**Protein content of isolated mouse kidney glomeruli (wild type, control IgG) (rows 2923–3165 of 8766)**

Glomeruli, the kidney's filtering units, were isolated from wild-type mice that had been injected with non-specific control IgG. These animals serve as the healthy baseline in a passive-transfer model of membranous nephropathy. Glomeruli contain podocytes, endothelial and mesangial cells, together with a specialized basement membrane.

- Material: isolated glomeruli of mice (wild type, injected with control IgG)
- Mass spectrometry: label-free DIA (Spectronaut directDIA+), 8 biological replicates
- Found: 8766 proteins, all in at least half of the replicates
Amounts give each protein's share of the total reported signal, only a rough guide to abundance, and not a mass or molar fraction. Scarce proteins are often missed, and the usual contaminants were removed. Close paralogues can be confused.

- Gpkow – G-patch domain and KOW motifs-containing protein [Q56A08] — 26 ppm
- Pycr3 – Pyrroline-5-carboxylate reductase 3 [Q9DCC4] — 26 ppm
- Gnl2 – Nucleolar GTP-binding protein 2 [Q99LH1] — 26 ppm
- Cdk9 – Cyclin-dependent kinase 9 [Q99J95] — 26 ppm
- Scaf4 – SR-related and CTD-associated factor 4 [Q7TSH6] — 26 ppm
- C8a – Complement component C8 alpha chain [Q8K182] — 26 ppm
- Ndufaf4 – NADH dehydrogenase [ubiquinone] 1 alpha subcomplex assembly factor 4 [Q9D1H6] — 26 ppm
- Nup160 – Nuclear pore complex protein Nup160 [Q9Z0W3] — 26 ppm
- Lrrfip1 – Leucine-rich repeat flightless-interacting protein 1 [Q3UZ39] — 26 ppm
- Lars2 – Probable leucine--tRNA ligase, mitochondrial [Q8VDC0] — 26 ppm
- Cluh – Clustered mitochondria protein homolog [Q5SW19] — 26 ppm
- Rasa3 – Ras GTPase-activating protein 3 [Q60790] — 26 ppm
- Rbm28 – RNA-binding protein 28 [Q8CGC6] — 26 ppm
- Hao2 – 2-Hydroxyacid oxidase 2 [Q9NYQ2] — 26 ppm
- Snx33 – Sorting nexin-33 [Q4VAA7] — 26 ppm
- Golim4 – Golgi integral membrane protein 4 [Q8BXA1] — 26 ppm
- Ergic3 – Endoplasmic reticulum-Golgi intermediate compartment protein 3 [Q9CQE7] — 26 ppm
- Rbsn – Rabenosyn-5 [Q80Y56] — 26 ppm
- Plcb4 – 1-phosphatidylinositol 4,5-bisphosphate phosphodiesterase [Q91UZ1] — 26 ppm
- Mms19 – MMS19 nucleotide excision repair protein homolog [Q9D071] — 26 ppm
- Klc2 – Kinesin light chain 2 [O88448] — 26 ppm
- Gng11 – Guanine nucleotide-binding protein G(I)/G(S)/G(O) subunit gamma-11 [P61953] — 26 ppm
- Stx8 – Syntaxin-8 [O88983] — 26 ppm
- Akr1d1 – Aldo-keto reductase family 1 member D1 [Q8VCX1] — 26 ppm
- Clpp – ATP-dependent Clp protease proteolytic subunit, mitochondrial [O88696] — 26 ppm
- Igkv5-39 – Immunoglobulin kappa variable 5-39 [A0A075B5M7] — 26 ppm
- Rabl6 – Rab-like protein 6 [Q5U3K5] — 26 ppm
- Igf2bp2 – Insulin-like growth factor 2 mRNA-binding protein 2 [Q5SF07] — 26 ppm
- Sh3kbp1 – SH3 domain-containing kinase-binding protein 1 [Q8R550] — 26 ppm
- Ube4a – Ubiquitin conjugation factor E4 A [E9Q735] — 26 ppm
- Nup54 – Nuclear pore complex protein Nup54 [Q8BTS4] — 26 ppm
- Hmgcs2 – Hydroxymethylglutaryl-CoA synthase, mitochondrial [P54869] — 26 ppm
- Ly6a – Lymphocyte antigen 6A-2/6E-1 [P05533] — 26 ppm
- Hdac1 – Histone deacetylase 1 [O09106] — 26 ppm
- Cd1d1 – Antigen-presenting glycoprotein CD1d1 [P11609] — 26 ppm
- Dhodh – Dihydroorotate dehydrogenase (quinone), mitochondrial [O35435] — 26 ppm
- Ccdc22 – Coiled-coil domain-containing protein 22 [Q9JIG7] — 26 ppm
- Mcc – Mutated in colorectal cancers [G3UW40] — 26 ppm
- Fgf2 – Fibroblast growth factor 2 [P15655] — 26 ppm
- Wdr44 – WD repeat-containing protein 44 [Q6NVE8] — 26 ppm
- Pofut2 – GDP-fucose protein O-fucosyltransferase 2 [Q8VHI3] — 26 ppm
- Prune2 – Protein prune homolog 2 [Q52KR3] — 26 ppm
- Ptprb – Receptor-type tyrosine-protein phosphatase beta [B2RU80] — 26 ppm
- Psph – Phosphoserine phosphatase [Q99LS3] — 26 ppm
- Nat8 – N-acetyltransferase 8 [Q9JIY7] — 26 ppm
- Ephb4 – Ephrin type-B receptor 4 [P54761] — 26 ppm
- Spryd7 – SPRY domain-containing protein 7 [Q3TFQ1] — 26 ppm
- 9930111J21Rik1 – RIKEN cDNA 9930111J21 gene 1 [Q5SVP0] — 26 ppm
- Ly75 – Lymphocyte antigen 75 [Q60767] — 26 ppm
- Syne2 – Nesprin-2 [Q6ZWQ0] — 26 ppm
- Bop1 – Ribosome biogenesis protein BOP1 [P97452] — 26 ppm
- Chpt1 – Cholinephosphotransferase 1 [Q8C025] — 25 ppm
- Mrps27 – Small ribosomal subunit protein mS27 [Q8BK72] — 25 ppm
- Gne – Bifunctional UDP-N-acetylglucosamine 2-epimerase/N-acetylmannosamine kinase [Q91WG8] — 25 ppm
- Cybc1 – Cytochrome b-245 chaperone 1 [Q3TYS2] — 25 ppm
- Brix1 – Ribosome biogenesis protein BRX1 homolog [Q9DCA5] — 25 ppm
- Lrsam1 – E3 ubiquitin-protein ligase LRSAM1 [Q80ZI6] — 25 ppm
- Pisd – Phosphatidylserine decarboxylase proenzyme, mitochondrial [Q8BSF4] — 25 ppm
- Pin4 – Peptidyl-prolyl cis-trans isomerase NIMA-interacting 4 [Q9CWW6] — 25 ppm
- Pogz – Pogo transposable element with ZNF domain [Q8BZH4] — 25 ppm
- Sik2 – Serine/threonine-protein kinase SIK2 [Q8CFH6] — 25 ppm
- Cpsf2 – Cleavage and polyadenylation specificity factor subunit 2 [O35218] — 25 ppm
- Nsdhl – Sterol-4-alpha-carboxylate 3-dehydrogenase, decarboxylating [Q9R1J0] — 25 ppm
- Gstm4 – Glutathione S-transferase Mu 4 [Q8R5I6] — 25 ppm
- Bcar3 – Breast cancer anti-estrogen resistance protein 3 homolog [Q9QZK2] — 25 ppm
- Slc30a7 – Zinc transporter 7 [Q9JKN1] — 25 ppm
- Cad – Multifunctional protein CAD [B2RQC6] — 25 ppm
- Washc1 – WASH complex subunit 1 [Q8VDD8] — 25 ppm
- Fmo5 – Flavin-containing monooxygenase 5 [P97872] — 25 ppm
- Ighg2b – Immunoglobulin heavy constant gamma 2B [P01867] — 25 ppm
- Hmga2 – High mobility group protein HMGI-C [P52927] — 25 ppm
- Prp4k – Serine/threonine-protein kinase PRP4 homolog [Q61136] — 25 ppm
- Cpsf3 – Cleavage and polyadenylation specificity factor subunit 3 [Q9QXK7] — 25 ppm
- Glrx5 – Glutaredoxin-related protein 5, mitochondrial [Q80Y14] — 25 ppm
- Fbxw11 – F-box/WD repeat-containing protein 11 [Q5SRY7] — 25 ppm
- Scyl1 – N-terminal kinase-like protein [Q9EQC5] — 25 ppm
- Lman2l – VIP36-like protein [P59481] — 25 ppm
- Ythdf2 – YTH domain-containing family protein 2 [Q91YT7] — 25 ppm
- Surf6 – Surfeit locus protein 6 [P70279] — 25 ppm
- Slc12a3 – Solute carrier family 12 member 3 [P59158] — 25 ppm
- Sat2 – Thialysine N-epsilon-acetyltransferase [Q6P8J2] — 25 ppm
- Atp9a – Probable phospholipid-transporting ATPase IIA [O70228] — 25 ppm
- Agpat4 – 1-acyl-sn-glycerol-3-phosphate acyltransferase delta [Q8K4X7] — 25 ppm
- Tomm34 – Mitochondrial import receptor subunit TOM34 [Q9CYG7] — 25 ppm
- Adam9 – Disintegrin and metalloproteinase domain-containing protein 9 [Q61072] — 25 ppm
- Nfic – Nuclear factor 1 C-type [P70255] — 25 ppm
- Dync2i1 – Cytoplasmic dynein 2 intermediate chain 1 [Q8C761] — 25 ppm
- Mbnl2 – Muscleblind-like protein 2 [Q8C181] — 25 ppm
- Ifih1 – Interferon-induced helicase C domain-containing protein 1 [Q8R5F7] — 25 ppm
- Commd10 – COMM domain-containing protein 10 [Q8JZY2] — 25 ppm
- Uckl1 – Uridine-cytidine kinase-like 1 [Q91YL3] — 25 ppm
- Nup107 – Nuclear pore complex protein Nup107 [Q8BH74] — 25 ppm
- Fam136a – Protein FAM136A [Q9CR98] — 25 ppm
- Them6 – Protein THEM6 [Q80ZW2] — 25 ppm
- Dennd10 – DENN domain-containing protein 10 [Q9D8N2] — 25 ppm
- Trim65 – E3 ubiquitin-protein ligase TRIM65 [Q8BFW4] — 25 ppm
- Hnmt – Histamine N-methyltransferase [Q91VF2] — 25 ppm
- Strn – Striatin [O55106] — 25 ppm
- Tbc1d15 – TBC1 domain family member 15 [Q9CXF4] — 25 ppm
- Max – Protein max [P28574] — 25 ppm
- Kpna6 – Importin subunit alpha-7 [O35345] — 25 ppm
- Tmem167a – Protein kish-A [Q9CR64] — 25 ppm
- Larp7 – La-related protein 7 [Q05CL8] — 25 ppm
- Hars2 – Histidine--tRNA ligase, mitochondrial [Q99KK9] — 25 ppm
- Phactr4 – Phosphatase and actin regulator 4 [Q501J7] — 25 ppm
- Hoga1 – 4-hydroxy-2-oxoglutarate aldolase, mitochondrial [Q9DCU9] — 25 ppm
- Scamp3 – Secretory carrier-associated membrane protein 3 [O35609] — 25 ppm
- Zfpl1 – Zinc finger protein-like 1 [Q9DB43] — 25 ppm
- Vps51 – Vacuolar protein sorting-associated protein 51 homolog [Q3UVL4] — 25 ppm
- Sptlc1 – Serine palmitoyltransferase 1 [O35704] — 25 ppm
- Gphn – Gephyrin [Q8BUV3] — 25 ppm
- Tmx4 – Thioredoxin-related transmembrane protein 4 [Q8C0L0] — 25 ppm
- Arl6ip1 – ADP-ribosylation factor-like protein 6-interacting protein 1 [Q9JKW0] — 25 ppm
- Becn1 – Beclin-1 [O88597] — 25 ppm
- Cstf2 – Cleavage stimulation factor subunit 2 [Q8BIQ5] — 25 ppm
- Herc4 – Probable E3 ubiquitin-protein ligase HERC4 [Q6PAV2] — 25 ppm
- Prkch – Protein kinase C eta type [P23298] — 24 ppm
- Ndrg1 – Protein NDRG1 [Q62433] — 24 ppm
- Akr1c14 – 3-alpha-hydroxysteroid dehydrogenase type 1 [Q91WT7] — 24 ppm
- Wt1 – Wilms tumor protein homolog [P22561] — 24 ppm
- Kng2 – HMW kininogen-II [Q6S9I3] — 24 ppm
- Pam16 – Mitochondrial import inner membrane translocase subunit TIM16 [Q9CQV1] — 24 ppm
- Gm50478 – Predicted gene, 50478 [A0A494BB10] — 24 ppm
- Hmgb3 – High mobility group protein B3 [O54879] — 24 ppm
- Kif13a – Kinesin-like protein KIF13A [Q9EQW7] — 24 ppm
- Bst2 – Bone marrow stromal antigen 2 [Q8R2Q8] — 24 ppm
- Sephs2 – Selenide, water dikinase 2 [P97364] — 24 ppm
- Ces2g – Carboxylic ester hydrolase [E9PV38] — 24 ppm
- Mfn1 – Mitofusin-1 [Q811U4] — 24 ppm
- Reck – Reversion-inducing cysteine-rich protein with Kazal motifs [Q9Z0J1] — 24 ppm
- P3h2 – Prolyl 3-hydroxylase 2 [Q8CG71] — 24 ppm
- Mcee – Methylmalonyl-CoA epimerase, mitochondrial [Q9D1I5] — 24 ppm
- Dzip3 – E3 ubiquitin-protein ligase DZIP3 [Q7TPV2] — 24 ppm
- Ppme1 – Protein phosphatase methylesterase 1 [Q8BVQ5] — 24 ppm
- Fam234a – Protein FAM234A [Q8C0Z1] — 24 ppm
- Plxdc2 – Plexin domain-containing protein 2 [Q9DC11] — 24 ppm
- Tacc1 – Transforming acidic coiled-coil-containing protein 1 [Q6Y685] — 24 ppm
- Cdkn2aip – CDKN2A-interacting protein [Q8BI72] — 24 ppm
- Psen1 – Presenilin-1 [P49769] — 24 ppm
- Tubgcp4 – Gamma-tubulin complex component 4 [Q9D4F8] — 24 ppm
- Angptl2 – Angiopoietin-related protein 2 [Q9R045] — 24 ppm
- Cstf1 – Cleavage stimulation factor subunit 1 [Q99LC2] — 24 ppm
- Map4k4 – Mitogen-activated protein kinase kinase kinase kinase 4 [P97820] — 24 ppm
- Atp9b – Probable phospholipid-transporting ATPase IIB [P98195] — 24 ppm
- Kiaa0513 – Uncharacterized protein KIAA0513 [Q8R0A7] — 24 ppm
- Paip1 – Polyadenylate-binding protein-interacting protein 1 [Q8VE62] — 24 ppm
- Vps26c – Vacuolar protein sorting-associated protein 26C [O35075] — 24 ppm
- Folr1 – Folate receptor alpha [P35846] — 24 ppm
- Pef1 – Peflin [Q8BFY6] — 24 ppm
- Dhdh – Trans-1,2-dihydrobenzene-1,2-diol dehydrogenase [Q9DBB8] — 24 ppm
- Tbca – Tubulin-specific chaperone A [P48428] — 24 ppm
- Cul4a – Cullin-4A [Q3TCH7] — 24 ppm
- Meaf6 – Chromatin modification-related protein MEAF6 [Q2VPQ9] — 24 ppm
- Impact – Protein IMPACT [O55091] — 24 ppm
- Fhip2a – FHF complex subunit HOOK interacting protein 2A [Q8CDM8] — 24 ppm
- Phldb2 – Pleckstrin homology-like domain family B member 2 [Q8K1N2] — 24 ppm
- Nudcd2 – NudC domain-containing protein 2 [Q9CQ48] — 24 ppm
- Spart – Spartin [Q8R1X6] — 24 ppm
- Pnpla8 – Calcium-independent phospholipase A2-gamma [Q8K1N1] — 24 ppm
- Arid1b – AT-rich interactive domain-containing protein 1B [E9Q4N7] — 24 ppm
- Dap3 – Small ribosomal subunit protein mS29 [Q9ER88] — 24 ppm
- Masp1 – Mannan-binding lectin serine protease 1 [P98064] — 24 ppm
- Cmbl – Carboxymethylenebutenolidase homolog [Q8R1G2] — 24 ppm
- Endog – Endonuclease G, mitochondrial [O08600] — 24 ppm
- Mta1 – Metastasis-associated protein MTA1 [Q8K4B0] — 24 ppm
- Dhx38 – RNA helicase [Q80X98] — 24 ppm
- Cyp4a12a – Cytochrome P450 4A12A [Q91WL5] — 24 ppm
- Gulp1 – PTB domain-containing engulfment adapter protein 1 [Q8K2A1] — 24 ppm
- Mafk – Transcription factor MafK [Q61827] — 24 ppm
- Tmem214 – Transmembrane protein 214 [Q8BM55] — 24 ppm
- Slc33a1 – Acetyl-coenzyme A transporter 1 [Q99J27] — 24 ppm
- Fbln1 – Fibulin-1 [Q08879] — 24 ppm
- Ubqln1 – Ubiquilin-1 [Q8R317] — 24 ppm
- Dynll2 – Dynein light chain 2, cytoplasmic [Q9D0M5] — 24 ppm
- Prkcb – Protein kinase C beta type [P68404] — 24 ppm
- Hsdl1 – Inactive hydroxysteroid dehydrogenase-like protein 1 [Q8BTX9] — 24 ppm
- Ramp2 – Receptor activity-modifying protein 2 [Q9WUP0] — 24 ppm
- Emc10 – ER membrane protein complex subunit 10 [Q3TAS6] — 23 ppm
- Cog4 – Conserved oligomeric Golgi complex subunit 4 [Q8R1U1] — 23 ppm
- Selenoh – Selenoprotein H [Q3UQA7] — 23 ppm
- Hspbp1 – Hsp70-binding protein 1 [Q99P31] — 23 ppm
- Ppwd1 – Peptidylprolyl isomerase domain and WD repeat-containing protein 1 [Q8CEC6] — 23 ppm
- Nfu1 – NFU1 iron-sulfur cluster scaffold homolog, mitochondrial [Q9QZ23] — 23 ppm
- Arl1 – ADP-ribosylation factor-like protein 1 [P61211] — 23 ppm
- Wdr45b – WD repeat domain phosphoinositide-interacting protein 3 [Q9CR39] — 23 ppm
- Rpl7l1 – Large ribosomal subunit protein uL30-like 1 [Q9D8M4] — 23 ppm
- Daam1 – Disheveled-associated activator of morphogenesis 1 [Q8BPM0] — 23 ppm
- Plod1 – Procollagen-lysine,2-oxoglutarate 5-dioxygenase 1 [Q9R0E2] — 23 ppm
- Acot8 – Acyl-coenzyme A thioesterase 8 [P58137] — 23 ppm
- Mtss1 – Protein MTSS 1 [Q8R1S4] — 23 ppm
- Myl4 – Myosin light chain 4 [P09541] — 23 ppm
- Tie1 – Tyrosine-protein kinase receptor Tie-1 [Q06806] — 23 ppm
- Dhx30 – ATP-dependent RNA helicase DHX30 [Q99PU8] — 23 ppm
- Mri1 – Methylthioribose-1-phosphate isomerase [Q9CQT1] — 23 ppm
- Rabggta – Geranylgeranyl transferase type-2 subunit alpha [Q9JHK4] — 23 ppm
- Rgs3 – Regulator of G-protein signaling 3 [Q9DC04] — 23 ppm
- Ptpro – Receptor-type tyrosine-protein phosphatase O [E9Q612] — 23 ppm
- Ndufb6 – NADH dehydrogenase [ubiquinone] 1 beta subcomplex subunit 6 [Q3UIU2] — 23 ppm
- Rasl12 – Ras-like protein family member 12 [Q08AT1] — 23 ppm
- Gbf1 – Golgi-specific brefeldin A-resistance guanine nucleotide exchange factor 1 [Q6DFZ1] — 23 ppm
- Prkd2 – Serine/threonine-protein kinase D2 [Q8BZ03] — 23 ppm
- Sparc – SPARC [P07214] — 23 ppm
- Zc3h11a – Zinc finger CCCH domain-containing protein 11A [Q6NZF1] — 23 ppm
- Marveld1 – MARVEL domain-containing protein 1 [Q7TQJ1] — 23 ppm
- Golga4 – Golgin subfamily A member 4 [Q91VW5] — 23 ppm
- Pik3c3 – Phosphatidylinositol 3-kinase catalytic subunit type 3 [Q6PF93] — 23 ppm
- Irf2bpl – Probable E3 ubiquitin-protein ligase IRF2BPL [Q8K3X4] — 23 ppm
- Acsl6 – Long-chain-fatty-acid--CoA ligase 6 [Q91WC3] — 23 ppm
- P4ha1 – Prolyl 4-hydroxylase subunit alpha-1 [Q60715] — 23 ppm
- Rasal2 – RAS protein activator like 2 [E9PW37] — 23 ppm
- Dipk2a – Divergent protein kinase domain 2A [Q3USZ8] — 23 ppm
- Acad12 – Acyl-Coenzyme A dehydrogenase family, member 12 [D3Z7X0] — 23 ppm
- Aprt – Adenine phosphoribosyltransferase [P08030] — 23 ppm
- Igfbp4 – Insulin-like growth factor-binding protein 4 [P47879] — 23 ppm
- Eif5b – Eukaryotic translation initiation factor 5B [Q05D44] — 23 ppm
- Tbk1 – Serine/threonine-protein kinase TBK1 [Q9WUN2] — 23 ppm
- Ube2e2 – Ubiquitin-conjugating enzyme E2 E2 [Q91W82] — 23 ppm
- Sar1b – Small COPII coat GTPase SAR1B [Q9CQC9] — 23 ppm
- Pafah1b3 – Platelet-activating factor acetylhydrolase IB subunit alpha1 [Q61205] — 23 ppm
- Tbc1d10b – TBC1 domain family member 10B [Q8BHL3] — 23 ppm
- Mpp2 – MAGUK p55 subfamily member 2 [Q9WV34] — 23 ppm
- Mfsd10 – Major facilitator superfamily domain-containing protein 10 [Q9D2V8] — 23 ppm
- Mpi – Mannose-6-phosphate isomerase [Q924M7] — 23 ppm
- Pdp1 – [Pyruvate dehydrogenase [acetyl-transferring]]-phosphatase 1, mitochondrial [Q3UV70] — 23 ppm
- Setd7 – Histone-lysine N-methyltransferase SETD7 [Q8VHL1] — 23 ppm
- Ate1 – Arginyl-tRNA--protein transferase 1 [Q9Z2A5] — 23 ppm
- Hdhd5 – Haloacid dehalogenase-like hydrolase domain-containing 5 [Q91WM2] — 23 ppm
- Sgk2 – Serine/threonine-protein kinase Sgk2 [Q9QZS5] — 23 ppm
- Anks1a – Ankyrin repeat and SAM domain-containing protein 1A [P59672] — 23 ppm
- Ptges2 – Prostaglandin E synthase 2 [Q8BWM0] — 23 ppm
- Fbln5 – Fibulin-5 [Q9WVH9] — 23 ppm
- Ripk1 – Receptor-interacting serine/threonine-protein kinase 1 [Q60855] — 23 ppm
- Wbp2 – WW domain-binding protein 2 [P97765] — 23 ppm
- S1pr3 – Sphingosine 1-phosphate receptor 3 [Q9Z0U9] — 23 ppm
- Neb – Nebulin [A0A571BF58] — 23 ppm
- H2-T24 – Histocompatibility 2, T region locus 24 [F8VQG4] — 23 ppm
- Ddx50 – ATP-dependent RNA helicase DDX50 [Q99MJ9] — 23 ppm
- Ostc – Oligosaccharyltransferase complex subunit OSTC [Q78XF5] — 23 ppm
- Nub1 – NEDD8 ultimate buster 1 [P54729] — 23 ppm
- Ptpn21 – Tyrosine-protein phosphatase non-receptor type 21 [Q62136] — 23 ppm
- Acox2 – Peroxisomal acyl-coenzyme A oxidase 2 [Q9QXD1] — 23 ppm
- Atxn2l – Ataxin-2-like protein [Q7TQH0] — 23 ppm
- Abraxas2 – BRISC complex subunit Abraxas 2 [Q3TCJ1] — 23 ppm